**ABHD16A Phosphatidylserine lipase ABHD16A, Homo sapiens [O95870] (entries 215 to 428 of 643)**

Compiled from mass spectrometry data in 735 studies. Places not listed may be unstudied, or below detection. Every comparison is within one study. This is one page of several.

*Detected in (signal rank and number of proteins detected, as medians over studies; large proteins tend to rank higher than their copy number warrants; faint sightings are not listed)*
  liver endothelial cells — rank 3000 of 8400 (1 study)
  DU145 cells — rank 2600 of 6200 (2 studies, 1200 to 4000)
  nasal mucosa — rank 2100 of 4000 (1 study)
  trophectoderm-like cells — rank 3100 of 8600 (1 study)
  MDA-MB-415 cells — rank 2100 of 4000 (1 study)
  BJ-5ta cells — rank 2700 of 6400 (1 study)
  peripheral blood AML blasts — rank 2500 of 5500 (1 study)
  GP2d cells — rank 2600 of 6200 (1 study)
  fibroblasts — rank 2900 of 7300 (3 studies, 2600 to 4200)
  stem cell-derived islets — rank 2300 of 4700 (1 study)
  brainstem — rank 2100 of 4000 (1 study)
  thyroid gland — rank 2200 of 4100 (2 studies, 1800 to 2600)
  vertebra bone marrow — rank 2500 of 5400 (1 study)
  KBM-7 cells — rank 2900 of 7500 (1 study)
  pelvis bone marrow — rank 2500 of 5500 (1 study)
  liver metastasis — rank 2800 of 7000 (1 study)
  HaCaT cells (Homo sapiens with Human alphaherpesvirus 1) — rank 2800 of 6600 (1 study)
  PNT1A cells — rank 2500 of 5300 (1 study)
  Huh7 cells (Homo sapiens with SARS coronavirus) — rank 2700 of 6500 (1 study)
  SU.86.86 cells — rank 3000 of 7900 (1 study)
  left ventricle myocardium — rank 1800 of 2700 (1 study)
  A673 cells — rank 2700 of 6300 (1 study)
  THP-1 cells (Homo sapiens with Semliki Forest virus) — rank 2400 of 4900 (1 study)
  1321N1 cells — rank 3600 of 11000 (1 study)
  Huh7 cells — rank 2900 of 7400 (9 studies, middle half 2400 to 3200)
  diffuse intrinsic pontine glioma cells — rank 1800 of 2600 (1 study)
  lentoid bodies — rank 3200 of 8700 (1 study)
  cardiac endothelial cells — rank 3200 of 8400 (1 study)
  1BR3-hTERT cells — rank 3000 of 7400 (1 study)
  mammary xenograft tumor (Homo sapiens with Mus musculus) — rank 3100 of 8100 (1 study)
  high-grade glioma — rank 2300 of 4600 (1 study)
  Huh7 cells (Homo sapiens with MERS coronavirus) — rank 2900 of 6900 (1 study)
  prostate tumor orthograft (Homo sapiens with Mus musculus) — rank 1800 of 2700 (1 study)
  blood neutrophils — rank 2200 of 4000 (7 studies, 1500 to 2500)
  bronchoalveolar lavage fluid — rank 2400 of 4600 (1 study)
  skin organoid epidermis — rank 2900 of 7100 (1 study)
  UT-7 cells — rank 2700 of 5900 (1 study)
  cervical squamous cell carcinoma cells — rank 2800 of 6300 (1 study)
  H441 cells — rank 3100 of 7700 (2 studies, 3000 to 3200)
  tumor — rank 2800 of 6200 (1 study)
  endothelial colony forming cells — rank 3200 of 8300 (1 study)
  HEL92.1.7 cells — rank 2700 of 5800 (1 study)
  trophectoderm stem cells — rank 1900 of 3000 (1 study)
  gastric cancer cell lines — rank 3000 of 7500 (1 study)
  NALM-6 cells — rank 3200 of 8100 (1 study)
  ventricular zone — rank 1800 of 2600 (1 study)
  NCI-H1568 cells — rank 3000 of 7200 (1 study)
  K562 cells — rank 2900 of 6900 (17 studies, middle half 2200 to 3400)
  NCI-H2030 cells — rank 2700 of 5600 (2 studies, 2300 to 3000)
  melanoma — rank 3100 of 7300 (3 studies, 1900 to 3600)
  Hep3B2.1-7 cells — rank 2900 of 6600 (1 study)
  bone marrow plasma cells — rank 2500 of 4900 (2 studies, 1800 to 3300)
  LS1034 cells — rank 3200 of 7900 (1 study)
  hESC-derived organoids — rank 3000 of 7200 (1 study)
  Flp-In T-REx 293 cells — rank 3300 of 8300 (1 study)
  SET-2 cells — rank 2800 of 5900 (1 study)
  HEL cells — rank 2700 of 5500 (1 study)
  TEX cells — rank 3000 of 6800 (1 study)
  transplanted colon organoids — rank 2500 of 4700 (1 study)
  mobilized peripheral blood CD34+ cells — rank 3300 of 8300 (1 study)
  Caco-2 cells (Homo sapiens with Severe acute respiratory syndrome coronavirus 2) — rank 2600 of 5200 (3 studies, 2400 to 3000)
  CHLA-266 cells — rank 1900 of 2700 (1 study)
  RPMI-8226 cells — rank 2800 of 6200 (2 studies, 2500 to 3200)
  LNCaP AI cells — rank 3000 of 6700 (1 study)
  metastatic pancreatic ductal adenocarcinoma tumor — rank 3000 of 7000 (1 study)
  MOLM-13 cells — rank 3200 of 7600 (2 studies, 2900 to 3400)
  embryoid bodies — rank 3100 of 7200 (1 study)
  DKFZ-BT66 cells — rank 2800 of 5700 (1 study)
  pericytes — rank 2900 of 6500 (1 study)
  right atrial appendage — rank 2300 of 3900 (1 study)
  LM2 cells — rank 3100 of 7400 (1 study)
  LS174T cells — rank 2800 of 6000 (1 study)
  foreskin fibroblasts — rank 3100 of 7200 (1 study)
  carotid atherosclerotic plaque — rank 2400 of 4400 (1 study)
  osteoblasts — rank 3100 of 7100 (1 study)
  CD8+ T cells — rank 2000 of 2900 (1 study)
  skull bone marrow — rank 2400 of 4300 (1 study)
  PEO1 cells — rank 2900 of 6300 (1 study)
  U1 cells (Homo sapiens with Human immunodeficiency virus 1) — rank 3000 of 6400 (1 study)
  right atrium — rank 2700 of 5200 (2 studies)
  mesenchymal stem cells — rank 3200 of 7200 (2 studies, 1600 to 4700)
  HBEC3-KT cells — rank 2600 of 4600 (1 study)
  iPSC-derived cardioids — rank 2500 of 4600 (1 study)
  prostate cancer organoids — rank 3200 of 7100 (1 study)
  glioblastoma tumor — rank 2100 of 3100 (1 study)
  MM6 cells — rank 2900 of 5900 (1 study)
  HFFF2 cells — rank 3100 of 6700 (1 study)
  olfactory bulb — rank 2200 of 3300 (1 study)
  aortic endothelial cells — rank 3500 of 8600 (1 study)
  synovial fibroblasts — rank 2900 of 6000 (1 study)
  breast — rank 3100 of 6600 (2 studies, 2900 to 3300)
  LM3 cells — rank 2800 of 5300 (1 study)
  RH36 cells — rank 2500 of 4300 (1 study)
  kidney cortex — rank 3000 of 6200 (1 study)
  lung endothelial cells — rank 3500 of 8500 (1 study)
  CD4+ CAR-T cells — rank 2700 of 5100 (1 study)
  left atrium — rank 2800 of 5300 (1 study)
  articular chondrocytes — rank 3300 of 7200 (1 study)
  CD8+ CAR-T cells — rank 3100 of 6400 (1 study)
  MM.1S cells — rank 3000 of 5900 (5 studies, 2200 to 3600)
  SNU-423 cells — rank 3100 of 6600 (1 study)
  UPMD2 cells — rank 2200 of 3200 (1 study)
  colon organoids — rank 3400 of 7500 (1 study)
  iPSC-derived cardiac cells — rank 3200 of 6800 (1 study)
  ARPE-19 cells — rank 3600 of 8300 (1 study)
  HaCaT cells — rank 3600 of 8400 (3 studies, 3000 to 4400)
  cholangiocytes — rank 3400 of 7500 (1 study)
  induced pluripotent stem cells — rank 3400 of 7800 (11 studies, middle half 2900 to 3900)
  dermal fibroblasts — rank 3000 of 5700 (6 studies, 1800 to 3600)
  neutrophils — rank 2500 of 4100 (2 studies, 2200 to 2800)
  PC-3 cells — rank 3300 of 6900 (7 studies, 2100 to 3800)
  rectal cancer — rank 2500 of 4000 (1 study)
  DAOY cells — rank 3000 of 5900 (2 studies, 2100 to 4000)
  kidney endothelial cells — rank 3700 of 8500 (1 study)
  MV4-11 cells — rank 3400 of 7400 (3 studies, 2800 to 4000)
  pancreatic duct-like organoids — rank 2900 of 5200 (2 studies, 2200 to 3500)
  OMM2.3 cells — rank 2300 of 3300 (1 study)
  limbal epithelial stem cells — rank 2600 of 4100 (1 study)
  oral squamous cell carcinoma — rank 2700 of 4600 (1 study)
  kidney tubules — rank 2800 of 5000 (1 study)
  MCF10A cells — rank 3400 of 7300 (4 studies, 3200 to 4200)
  cardiac microtissue — rank 2300 of 3300 (1 study)
  U-937 cells — rank 3200 of 6400 (3 studies, 3100 to 3800)
  RKO cells — rank 3400 of 7100 (4 studies, 3300 to 4400)
  HAP1 cells — rank 3400 of 7100 (7 studies, 2200 to 4500)
  Merkel cell carcinoma xenograft tumor (Homo sapiens with Mus musculus) — rank 4200 of 11000 (1 study)
  BT-474 cells — rank 3500 of 7700 (2 studies, 3400 to 3700)
  Ishikawa cells — rank 3300 of 6800 (1 study)
  HSMM-C3 cells — rank 2600 of 4100 (1 study)
  293T cells — rank 3500 of 7600 (1 study)
  patient-derived glioblastoma cells — rank 2600 of 4100 (1 study)
  DLD-1 cells — rank 3800 of 8900 (3 studies, 3600 to 4200)
  293T cells (Homo sapiens with Severe acute respiratory syndrome coronavirus 2) — rank 3600 of 7600 (1 study)
  brain microvascular endothelial cells — rank 3000 of 5300 (3 studies, 2800 to 3900)
  soleus muscle — rank 2800 of 4700 (2 studies, 2400 to 3100)
  retinal pigment epithelium — rank 3500 of 7100 (1 study)
  HepG2 cells — rank 3500 of 7400 (14 studies, middle half 3000 to 3900)
  T cells — rank 2900 of 5100 (3 studies, 2000 to 3600)
  AML cells — rank 3200 of 5800 (4 studies, 1900 to 3800)
  coronary artery endothelial cells — rank 2900 of 4800 (1 study)
  MOLT-4 cells — rank 2900 of 5000 (1 study)
  HT-29 cells — rank 3600 of 7500 (5 studies, 870 to 4500)
  AsPC-1 cells — rank 3400 of 6700 (1 study)
  pluripotent stem cell-derived neurons — rank 2700 of 4100 (1 study)
  brain endothelial cells — rank 3800 of 8500 (1 study)
  HFF-1 cells — rank 3500 of 7200 (2 studies, 2800 to 4200)
  skin — rank 3000 of 5000 (2 studies, 2600 to 3300)
  WM239A cells — rank 3500 of 7200 (1 study)
  BT-549 cells — rank 3600 of 7200 (2 studies, 2600 to 4500)
  vertebra — rank 3200 of 5700 (1 study)
  T-ALL cells — rank 3600 of 7500 (1 study)
  KG-1 cells — rank 3300 of 6000 (1 study)
  skin fibroblasts — rank 3600 of 7300 (2 studies, 3300 to 3900)
  SW620 cells — rank 3500 of 6800 (3 studies, 2200 to 3600)
  pericytes (Homo sapiens with Human immunodeficiency virus 1 with Severe acute respiratory syndrome coronavirus 2) — rank 3400 of 6500 (1 study)
  glioma stem cells — rank 3900 of 8500 (2 studies, 2800 to 5000)
  LPS141 cells — rank 3800 of 8200 (1 study)
  HEK293 cells — rank 3600 of 7200 (17 studies, middle half 3100 to 4900)
  NCI-H1975 cells — rank 3800 of 7900 (1 study)
  HCC1937 cells — rank 2700 of 4100 (1 study)
  Caco-2 cells — rank 3100 of 5200 (3 studies, 2400 to 3400)
  bone marrow mesenchymal stem cells — rank 3600 of 7100 (1 study)
  glioblastoma cells — rank 3600 of 7200 (3 studies, 2000 to 4100)
  pericytes (Homo sapiens with Severe acute respiratory syndrome coronavirus 2) — rank 3500 of 6500 (1 study)
  HUVEC — rank 3700 of 7500 (4 studies, 2700 to 4300)
  colorectal tumor — rank 3400 of 6100 (3 studies, 2300 to 4000)
  pancreatic tumor — rank 3900 of 8200 (2 studies, 3200 to 4700)
  osteosarcoma cells — rank 3700 of 7100 (1 study)
  SK-MEL-147 cells — rank 3900 of 8000 (1 study)
  VCaP cells — rank 3400 of 6300 (2 studies, 3300 to 3500)
  RD cells — rank 3800 of 7700 (2 studies, 3300 to 4300)
  cardiac organoids — rank 3200 of 5200 (2 studies, 2400 to 4000)
  NB4 cells — rank 3100 of 4900 (2 studies, 2400 to 3700)
  embryonic stem cells — rank 3900 of 8100 (4 studies, 3600 to 4200)
  anterior lens capsule — rank 3200 of 5500 (1 study)
  KGN cells — rank 3000 of 4600 (2 studies, 2400 to 3500)
  U2OS cells — rank 3800 of 7600 (5 studies, 3000 to 4800)
  Jurkat cells — rank 3800 of 7500 (8 studies, middle half 3100 to 4000)
  OVSAHO cells — rank 3100 of 5000 (1 study)
  iPSC-derived astrocytes (Homo sapiens with JC polyomavirus) — rank 3900 of 7600 (1 study)
  IGROV1 cells — rank 3200 of 5200 (1 study)
  NCI-H929 cells — rank 4100 of 8500 (1 study)
  Mono-Mac-6 cells — rank 3500 of 6000 (1 study)
  SK-MEL-2 cells — rank 4000 of 8000 (1 study)
  SH-SY5Y cells — rank 3900 of 7500 (11 studies, middle half 2900 to 4300)
  Panc-1 cells — rank 3600 of 6600 (5 studies, 3400 to 4500)
  SW480 cells — rank 3900 of 7400 (6 studies, 3200 to 4800)
  A549-ACE2 cells — rank 3600 of 6300 (1 study)
  pancreatic stellate cells — rank 2900 of 4200 (1 study)
  OE33 cells — rank 3300 of 5500 (1 study)
  intestinal epithelial cell monolayers — rank 3300 of 5500 (1 study)
  bone marrow mesenchymal stromal cells — rank 3100 of 4800 (2 studies, 2600 to 3600)
  colorectal cancer organoids — rank 3600 of 6300 (2 studies, 3200 to 4100)
  CD34+ hematopoietic stem/progenitor cells — rank 3800 of 7000 (1 study)
  dermal lymphatic endothelial cells — rank 3100 of 4600 (1 study)
  MIA PaCa-2 cells — rank 3800 of 6900 (4 studies, 3400 to 4400)
  NCI-H292 cells — rank 3500 of 6000 (1 study)
  BE(2)-C cells — rank 3900 of 7400 (1 study)
  A549 cells — rank 3900 of 7300 (16 studies, middle half 3500 to 4200)
  OCI-AML3 cells — rank 3300 of 5200 (2 studies, 2800 to 3800)
  H4 cells — rank 3300 of 5100 (1 study)
  KURAMOCHI cells — rank 3300 of 5100 (1 study)
  OPM-2 cells — rank 4200 of 8100 (1 study)
  fibroblasts (Homo sapiens with Murine respirovirus) — rank 3900 of 7300 (1 study)
  A549-ACE2 cells (Homo sapiens with Severe acute respiratory syndrome coronavirus 2) — rank 3700 of 6300 (1 study)
  OCI-AML2 cells — rank 3400 of 5200 (2 studies, 3000 to 3700)
  OVCAR-3 cells — rank 4300 of 8700 (2 studies, 3200 to 5500)
  gingival fibroblasts (Homo sapiens with Human alphaherpesvirus 1) — rank 3400 of 5200 (1 study)
  mesangial cells — rank 3900 of 6800 (1 study)
  A431 cells — rank 4200 of 8000 (2 studies, 4200 to 4300)
  HL-60 cells — rank 3500 of 5500 (2 studies, 3500 to 3600)
  SNU-C5 cells (Homo sapiens with Escherichia coli) — rank 4500 of 9100 (1 study)
  Ewing sarcoma cells — rank 4100 of 7300 (1 study)
  CD4+CCR6+ T cells — rank 3400 of 5000 (1 study)